**Mus musculus Sncg – Gamma-synuclein**

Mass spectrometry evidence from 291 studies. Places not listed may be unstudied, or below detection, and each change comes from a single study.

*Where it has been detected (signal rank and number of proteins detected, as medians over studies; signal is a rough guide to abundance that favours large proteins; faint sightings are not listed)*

  gonadal adipose tissue; rank 65 of 6400 (1 study)
  sciatic nerve; rank 67 of 5500 (6 studies, 44 to 300)
  epididymal white adipose tissue; rank 63 of 4800 (5 studies, 27 to 750)
  visceral adipose tissue; rank 110 of 6300 (2 studies, 74 to 140)
  subcutaneous white adipose tissue; rank 110 of 6100 (3 studies, 64 to 140)
  dorsal root ganglion; rank 130 of 7900 (3 studies, 75 to 180)
  gonadal white adipocytes; rank 140 of 7600 (1 study)
  peripheral nerve; rank 86 of 2900 (1 study)
  subcutaneous adipose tissue; rank 220 of 6200 (2 studies, 190 to 240)
  gonadal white adipose tissue; rank 130 of 1000 (1 study)
  spinal cord; rank 270 of 3300 (6 studies, 150 to 580)
  mammary xenograft tumor (Homo sapiens with Mus musculus); rank 430 of 8100 (1 study)
  adipose tissue; rank 460 of 6500 (1 study)
  astrocytes; rank 460 of 6200 (1 study)
  ear dermis; rank 280 of 2000 (1 study)
  brainstem; rank 470 of 5000 (2 studies, 320 to 620)
  forebrain; rank 600 of 7600 (1 study)
  ventral tegmental area; rank 420 of 3200 (1 study)
  small mesenteric artery; rank 260 of 1100 (1 study)
  thoracic aorta; rank 770 of 7900 (1 study)
  forepaw; rank 370 of 1800 (1 study)
  midbrain; rank 650 of 5100 (1 study)
  glomeruli; rank 1000 of 9700 (1 study)
  synovial fluid; rank 460 of 2000 (1 study)
  thalamus; rank 1000 of 8800 (1 study)
  back skin dermis; rank 470 of 1900 (1 study)
  muscle; rank 650 of 3500 (2 studies, 620 to 680)
  circle of Willis; rank 710 of 4000 (1 study)
  kidney glomerulus; rank 1100 of 8800 (1 study)
  middle cerebral artery; rank 400 of 1100 (1 study)
  paw skin; rank 1000 of 6900 (2 studies, 900 to 1200)
  neural retina; rank 990 of 6200 (2 studies, 870 to 1100)
  aorta; rank 660 of 2800 (6 studies, 420 to 950)
  glomerular endothelial cells; rank 840 of 4000 (1 study)
  hypothalamus; rank 840 of 3900 (9 studies, middle half 560 to 1300)
  striatum; rank 1000 of 5700 (7 studies, 590 to 2000)
  MH22a cells; rank 1200 of 6300 (1 study)
  large intestine; rank 1300 of 7300 (1 study)
  brown adipose tissue; rank 1100 of 4500 (10 studies, middle half 920 to 1400)
  NSC-34 cells; rank 1300 of 6300 (1 study)
  flexor digitorum brevis muscle; rank 680 of 1700 (1 study)
  muscle-tendon junction; rank 980 of 3400 (1 study)
  aortic arch; rank 750 of 1900 (2 studies, 370 to 1100)
  retina; rank 1100 of 3800 (12 studies, middle half 800 to 1100)
  brain; rank 1400 of 5600 (36 studies, middle half 860 to 2100)
  embryo head; rank 1600 of 7400 (1 study)
  cerebellum; rank 1300 of 4500 (10 studies, middle half 960 to 1500)
  brain endothelial cells; rank 1300 of 4300 (5 studies, 1000 to 1700)
  tendon; rank 1100 of 3000 (2 studies, 680 to 1500)
  intestine; rank 1800 of 7600 (3 studies, 1300 to 2100)
  soleus muscle; rank 1400 of 4200 (7 studies, 350 to 2700)
  kidney cortex; rank 890 of 1800 (1 study)
  colon; rank 1300 of 3600 (10 studies, middle half 1200 to 1700)
  skeletal muscle; rank 1300 of 3500 (14 studies, middle half 860 to 1600)
  cerebrospinal fluid; rank 980 of 2000 (2 studies, 810 to 1200)
  cochlea; rank 800 of 1300 (1 study)
  stomach; rank 2000 of 7700 (3 studies, 1600 to 2500)
  skin; rank 1200 of 2700 (3 studies, 990 to 1300)
  diaphragm; rank 1800 of 6100 (1 study)
  sublingual gland; rank 1400 of 3900 (1 study)
  submandibular gland; rank 1500 of 3900 (1 study)
  cecum; rank 1500 of 4200 (1 study)
  small intestine; rank 1800 of 5200 (1 study)
  gastrocnemius muscle; rank 1600 of 3800 (4 studies, 590 to 2500)
  right atrium; rank 1900 of 5500 (2 studies, 1700 to 2100)
  cortex; rank 1700 of 4200 (3 studies, 840 to 2600)
  glomerulus; rank 2000 of 5100 (4 studies, 600 to 3000)
  heart; rank 1800 of 4100 (24 studies, middle half 1300 to 2100)
  abscess interface (Mus musculus with Staphylococcus aureus); rank 1300 of 2200 (1 study)
  hippocampus; rank 2000 of 4800 (25 studies, middle half 1100 to 2900)
  left ventricle; rank 2000 of 4900 (3 studies, 1900 to 2100)
  ML-1 cells; rank 2500 of 7000 (1 study)
  pancreatic islets; rank 2300 of 5900 (3 studies, 1600 to 3800)
  left atrium; rank 2200 of 5300 (2 studies, 1700 to 2700)
  rectus femoris muscle; rank 1600 of 2700 (1 study)
  heart left ventricle; rank 2300 of 5000 (3 studies, 1700 to 3300)
  right ventricle; rank 2300 of 5000 (2 studies, 2200 to 2300)
  superior mesenteric artery; rank 1600 of 2400 (1 study)
  prostate; rank 1800 of 3100 (2 studies, 1400 to 2100)
  CGR8 cells; rank 2500 of 6000 (1 study)
  extensor digitorum longus muscle; rank 1900 of 3400 (2 studies, 950 to 2900)
  calvarial osteoblasts; rank 2300 of 4800 (1 study)
  heart infarct border zone; rank 1800 of 2900 (1 study)
  quadriceps muscle; rank 2200 of 4200 (2 studies, 1700 to 2700)
  mesangial cells; rank 2000 of 3500 (1 study)
  nucleus accumbens; rank 2500 of 5400 (1 study)
  pancreas; rank 3000 of 7400 (2 studies, 2500 to 3500)
  Neuro-2a cells; rank 2900 of 7200 (2 studies, 1500 to 4300)
  lung; rank 2600 of 5700 (10 studies, middle half 2300 to 3100)
  prefrontal cortex; rank 2600 of 5100 (1 study)
  cerebral cortex; rank 3000 of 6700 (6 studies, 400 to 4000)
  ovary; rank 2900 of 5900 (1 study)
  thymus; rank 3300 of 7900 (2 studies, 3200 to 3500)
  hippocampal CA pyramidal cell layer; rank 2400 of 3800 (1 study)
  neuroblastoma tumor; rank 3600 of 8200 (2 studies, 2100 to 5000)
  kidney; rank 3100 of 5900 (16 studies, middle half 2400 to 3700)
  frontal cortex; rank 3000 of 5400 (2 studies, 2100 to 3800)
  microglia; rank 3400 of 7000 (3 studies, 2000 to 3900)
  cardiomyocytes; rank 3100 of 5800 (2 studies, 2700 to 3500)
  back skin; rank 2500 of 3600 (1 study)
  liver; rank 3200 of 5700 (5 studies, 1800 to 4600)
  spleen; rank 4100 of 8100 (7 studies, 2500 to 5700)
  splenic red pulp macrophages; rank 3900 of 6400 (1 study)
  proximal colon; rank 3900 of 5900 (1 study)
  embryonic fibroblasts; rank 4100 of 6400 (2 studies, 3700 to 4400)
  embryonic stem cells; rank 4400 of 7200 (1 study)
  cortical astrocytes; rank 4200 of 6500 (1 study)
  distal colon; rank 4200 of 6000 (1 study)
  kidney tubules; rank 4600 of 6600 (1 study)
  spinal cord macrophages; rank 5500 of 8400 (1 study)

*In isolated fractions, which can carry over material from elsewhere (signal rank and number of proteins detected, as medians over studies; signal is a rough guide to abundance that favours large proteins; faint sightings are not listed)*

  gonadal white adipocytes, culture medium; rank 96 of 6900 (1 study)
  sciatic nerve, myelin; rank 60 of 1000 (1 study)
  blood serum, VLDL; rank 130 of 960 (1 study)
  blood serum, LDL; rank 85 of 400 (1 study)
  brain, mitochondria; rank 250 of 3100 (1 study)
  brain and spinal cord, myelin; rank 350 of 4400 (1 study)
  hippocampus, cytosol; rank 550 of 7800 (1 study)
  cerebral cortex, cytosol; rank 580 of 8200 (1 study)
  cerebral cortex, synaptosomes; rank 630 of 8100 (1 study)
  striatum, synaptosomes; rank 620 of 7800 (1 study)
  hippocampus, synaptosomes; rank 760 of 8100 (1 study)
  brain microvessels, microvascular fragments; rank 980 of 9100 (1 study)
  tail tendon, soluble fraction; rank 640 of 2500 (1 study)
  spinal cord, insoluble fraction; rank 1000 of 3800 (1 study)
  inferior colliculus, synaptosome-enriched P2 fraction; rank 1200 of 4700 (1 study)

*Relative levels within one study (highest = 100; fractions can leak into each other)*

  glomerular endothelial cells 100, mesangial cells 23
  brain 100, kidney 34, liver 20
  cerebellum 100, hippocampus 26, cerebral cortex 15
  brain 100, kidney 31, liver 20
  subcutaneous white adipose tissue 100, gonadal adipose tissue 91, skeletal muscle 4, heart 4, down to liver 1
  sciatic nerve 100, dorsal root ganglion 52, dorsal spinal cord 36, paw skin 6
  tectum 100, septum 79, cerebellum 55, striatum 43, down to hippocampus 10

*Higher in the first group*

  high-fat diet vs normal chow diet, in aorta arch of adult male Ldlr-/- mice: 1.6× (n=5)
  high-fat diet vs regular chow diet, 3 months, in aorta of Ldlr-deficient mice: 1.8× (n=4)
  high-fat diet vs regular chow diet, 6 months, in aorta of Ldlr-deficient mice: 1.9× (n=4)
  smooth muscle Srf knockout vs Cre-negative control, in whole aorta of Srf-floxed mice treated with tamoxifen: 2.3× (n=6)
  Lamp2a knockout vs wild type, in cortex and hippocampus of mouse brain: quantified only in L2A knockout (n=3)
  4 weeks vs 1 week of age, in brain of C57BL/6J mice: 1.9× (n=9)
  high-fat diet vs normal chow diet, in interscapular brown adipose tissue of mice: 3.2× (n=4)
  diet-induced obesity (high-fat diet) vs normal chow control, in brown adipose tissue of adult male C57BL/6J mice: 2.3× (n=6)
  Emc3 knockout vs floxed control, in brown adipose tissue of mice: 4.2× (n=3)
  24 h starvation vs untreated, in cultured Kras-driven mouse cancer cells (PMXS vector control line): 1.4× (n=3)
  Lsd1 knockout vs wild type, in mouse CCE embryonic stem cells: 1.6× (n=4)
  high-fat diet-induced obesity vs chow-fed control, in inguinal white adipose tissue of adult male C57BL/6J mice: 4.7× (n=5)
  4 weeks vs 1 week of age, in kidney of C57BL/6J mice: 1.7× (n=10)
  old vs young, in FACS-sorted muscle stem cells (satellite cells) from hindlimb muscle of mice: 3.4× (n=8)
  14-week-old vs 4-week-old females, in paw skin (dermis and epidermis) of C57BL/6J mice: 1.9× (n=4)
  14-week-old vs 4-week-old females, in sciatic nerve of C57BL/6J mice: 1.7× (n=3)
  smooth muscle-specific LRP1 knockout vs wild type, in superior mesenteric artery of 14-week-old mice: 3.7× (n=4)
  old (20 months) vs young (3 months), in ventricular septum of male C57BL/6J mice: 1.5× (n=5)

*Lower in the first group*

  day 3 vs day 0 of reprogramming, wild-type, in mouse embryonic fibroblasts and early iPSC colonies during reprogramming with Yamanaka factors: 2.9× (n=3)
  wild-type LSD1 rescue vs Lsd1 knockout, in mouse CCE embryonic stem cells: 1.9× (n=4)
  catalytic-mutant LSD1 (A540E/K662A) rescue vs Lsd1 knockout, in mouse CCE embryonic stem cells: 2× (n=4)
  8 weeks high-fat diet vs 8 weeks regular chow, in epididymal visceral white adipose tissue of mice: 3.3× (n=5)
  4 weeks high-fat diet then 4 weeks chow vs 8 weeks regular chow, in epididymal visceral white adipose tissue of mice: 2.8× (n=5)
  cyclopiazonic acid (36 h) vs untreated, in cranial motor neurons induced from mouse embryonic stem cells: 2.8× (n=2)
  medium from Atg7 knockout adipocytes vs medium from wild type adipocytes, both on high-fat diet, in medium conditioned for 24 h by gonadal white adipose tissue adipocytes from high-fat-diet-fed mice: 4.7× (n=4)
  hepatocyte Tsc1 knockout vs wild type, in livers of adult female mice after 24 h fasting: 1.5× (n=4)
  hepatocyte Tsc1 knockout with RagA GTP vs wild type, in livers of adult female mice after 24 h fasting: 1.4× (n=4)
  24 h 2D culture of primary hepatocytes vs whole liver, in primary hepatocytes isolated from liver of adult male C57BL/6NTac mice and 2D-cultured vs liver of adult male C57BL/6NTac mice: quantified only in Liver (n=8)
  cold (5 °C) vs thermoneutral (30 °C), 3 weeks, in subcutaneous white adipose tissue of male C57BL/6J mice: 3.3× (n=5)

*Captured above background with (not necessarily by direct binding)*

  TH-Cre;Rosa26-TurboID biotinylated-protein pull-down vs wild-type without TurboID, in streptavidin pull-downs from brainstem of adult mice: quantified only in TurboID mice (n=3)
  APEX2 labeling vs APEX2-negative control, in streptavidin pull-downs from medial forebrain bundle of adult mice with APEX2 expressed in dopaminergic neurons: quantified only in MFB APEX2 (n=4)
  Advillin-Cre TurboID vs Cre-negative control, both given biotin water, in streptavidin pull-downs from plantar paw skin of adult mice fed biotin water: 20× (n=9)
  APEX2 labeling vs APEX2-negative control, in streptavidin pull-downs from striatum of adult mice with APEX2 expressed in dopaminergic neurons: quantified only in Str APEX2 (n=4)
  Anxa1-Cre APEX2 pull-down vs Cre-negative control, Lrrk2 G2019S vehicle, in streptavidin pull-downs of APEX2-biotinylated proteins from the striatum of adult mice with Anxa1-Cre-targeted dopamine axons: quantified only in G2019S vehicle (n=3)
  Anxa1-Cre APEX2 pull-down vs Cre-negative control, Lrrk2 G2019S vehicle, in streptavidin pull-downs of APEX2-biotinylated proteins from the substantia nigra pars compacta of adult mice with Anxa1-Cre-targeted dopamine neurons: quantified only in G2019S vehicle (n=3)
  APEX2 labeling vs APEX2-negative control, in streptavidin pull-downs from ventral midbrain of adult mice with APEX2 expressed in dopaminergic neurons: quantified only in VM APEX2 (n=4)

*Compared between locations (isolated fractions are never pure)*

  cerebellum vs frontal cortex, in Mus musculus: 2.6× higher (n=8)
  cTECs vs mTECs, in Mus musculus: 2.6× lower (n=3)
  kidney vs brain, in Mus musculus: 3× lower (n=2)
  kidney vs brain, in Mus musculus: 3.3× lower (n=2)
  abscess vs cortex, 4 days post infection, in Mus musculus: 2.7× lower (n=3)
  left atrium vs left ventricle, in heart tissue of mice: 1.5× lower (n=3)
  liver vs brain, in Mus musculus: 4.9× lower (n=2)
  liver vs brain, in Mus musculus: 5.1× lower (n=2)
  mesangial cells vs endothelial cells, in Mus musculus: 4.4× lower (n=5)
  podocytes vs endothelial cells, in Mus musculus: 13× lower (n=5)

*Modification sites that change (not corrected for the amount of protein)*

  K23 lactylation (Q9Z0F7): controlled cortical impact vs sham, in cortex of mice: 6.1× lower (n=5)
  S120 phosphorylation (Q9Z0F7): dexamethasone vs untreated, both unstimulated, in mouse 3T3-L1 adipocytes differentiated in culture: 10× lower (n=4)